gsp-2 Serine/threonine-protein phosphatase PP1-beta, Caenorhabditis elegans [P48727]

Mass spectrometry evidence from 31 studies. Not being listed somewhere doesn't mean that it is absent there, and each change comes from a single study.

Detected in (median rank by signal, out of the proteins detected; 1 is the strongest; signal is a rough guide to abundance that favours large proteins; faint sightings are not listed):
embryo; #300 of 1900 (1 study)
young adult; #570 of 4900 (3 studies, 350 to 1200)
whole body; #560 of 4700 (9 studies, middle half 430 to 730)
whole animal; #510 of 3300 (4 studies, 54 to 690)
gonad; #480 of 2500 (1 study)
L4 larva; #690 of 3800 (2 studies, 410 to 980)
larva; #680 of 3300 (1 study)
whole worm; #450 of 1400 (1 study)
intestine; #640 of 2100 (1 study)
dauer larva; #790 of 3100 (1 study)
adult worm; #680 of 2100 (1 study)
gravid adult; #900 of 3400 (1 study)
whole organism; #1000 of 4100 (6 studies, 750 to 1100)

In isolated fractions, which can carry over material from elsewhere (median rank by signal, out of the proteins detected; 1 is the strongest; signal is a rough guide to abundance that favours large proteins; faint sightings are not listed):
whole-animal lysate, insoluble fraction; #480 of 2700 (1 study)
whole-animal lysate, soluble fraction; #640 of 4000 (1 study)
L4 larva, mitochondria; #840 of 5900 (1 study)
whole animal, insoluble fraction; #700 of 3900 (1 study)
whole animal, polysomes; #840 of 2900 (1 study)

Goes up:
day 6 vs day 0, wild type — insoluble protein aggregates from Caenorhabditis elegans — 1.7× (n=3)
added Hsp16.2 vs no added chaperone — insoluble fraction of lysate from non-synchronized hsp-17 deletion Caenorhabditis elegans heated at 37 °C — 1.5× (n=4)

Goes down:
adult day 5 vs adult day 1 — single whole adult Caenorhabditis elegans worms — 1.7× (n=11)
daf-2(e1370) vs wild type, both at day 15 of adulthood — whole adult C. elegans worms — 1.6× (n=4)